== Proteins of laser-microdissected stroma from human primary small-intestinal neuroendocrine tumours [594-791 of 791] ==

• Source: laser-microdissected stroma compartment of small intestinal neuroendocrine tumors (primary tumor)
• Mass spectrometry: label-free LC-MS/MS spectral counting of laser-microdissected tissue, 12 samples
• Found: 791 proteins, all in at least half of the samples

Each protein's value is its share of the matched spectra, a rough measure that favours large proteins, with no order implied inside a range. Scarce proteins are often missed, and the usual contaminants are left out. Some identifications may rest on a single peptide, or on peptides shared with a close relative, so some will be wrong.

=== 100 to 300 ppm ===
• AFMID
• AGT
• AHCY
• AK3
• AKAP12
• ALYREF
• ARCN1
• ARHGEF1
• ARL6IP5
• ATP2B4
• ATPAF1
• BCAM
• CAMTA2
• CASP8AP2
• CBX4
• CCDC157
• CCDC88B
• CD44
• CD81
• CD9
• CEP170B
• CFH
• CHCHD3
• CNDP2
• CNN3
• CNRIP1
• COL11A1
• CPNE3
• CROCC
• CYB5A
• DDX39A/DDX39B
• DDX3X
• DECR1
• EFHD2
• EHD1
• EHD4
• EIF3H
• EIF4H
• ELAVL1
• ESD
• ETFA
• F13A1
• FBLL1
• FLNB
• GLO1
• GLRX
• GNA13
• GNAI1
• GNAO1
• GSR
• H3C1/H3-3A/H3-4/…
• HDGFL3
• HK1
• HLA-DRA
• HLA-DRB1/HLA-DPB1
• HRG
• IGHM
• IGKV2D-40/IGKV2D-28
• IGKV3-11
• ITIH1
• LSM2
• LYZ
• MACROH2A2
• MARCKS
• MTAP
• MYL1/MYL3
• NIBAN2
• NIPSNAP2
• NIT2
• NME2P1/NME2
• NSFL1C
• OTUB1
• OXSR1
• PAM
• PCBP2
• PCMT1
• PDCD6IP
• PDZD7
• PSMA1
• PSMA4
• PSMC3
• PSMC5
• RAB1B
• RAB5B
• RFTN1
• RPL12
• RPL14
• RPL3
• RPL38
• RPN1
• RPS15A
• RPS16
• RPS23
• RPS5
• RPS6
• RPS7
• RPS9
• RRBP1
• RTN1
• S100A8
• SAMHD1
• SCARA3
• SCARB2
• SCG2
• SCG5
• SCRN1
• SLC18A1
• SUB1
• TBCB
• TMSB4X
• TOLLIP
• TOR1AIP1
• TUBB2A/TUBB2B
• TUBB8
• TXNDC17
• TXNDC5
• UBE2V1/UBE2V2
• USP47
• VDAC1
• WFS1
• WNT2B
• WRNIP1

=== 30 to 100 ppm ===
• ACTRT1
• AGRN
• API5
• ARL8A/ARL8B
• ARRB1
• ASPH
• ATAD3A
• ATP5F1C
• CCT3
• CDC37
• CLTA
• CMBL
• COL8A2
• COPA
• CRIP1
• CTSG
• DENND2A
• DNM2
• DYNC1LI2
• ECI1
• EIF3B
• EMD
• ERLIN1
• ESYT2
• FAU
• FDPS
• FUS
• GAA
• GPX1
• HNRNPH3
• HSPA4
• IGHV4-59/IGHV4-34
• ITGA3
• KHDRBS1
• LIMS2
• LRP8
• MAT2A
• MYOF
• NACA
• NAP1L1
• NIBAN1
• NSF
• NUCB1
• NUDC
• OLFML3
• PDCD5
• PDIA4
• PGD
• PICALM
• PRKACA/PRKACB
• PSMA3
• PSMB9
• PSME2
• PTPN1
• RAB3C
• RNASE3
• RPL10A
• RPL11
• RPL18A
• RPL26/RPL26L1
• RPL28
• RPL5
• SARS1
• SBDS
• SERPINF2
• SLC25A1
• SNRPE
• SRSF7
• SUN2
• SYNCRIP
• TEX11
• THBS4
• UBAP2L
• UBE2K
• UQCRB
• VAMP2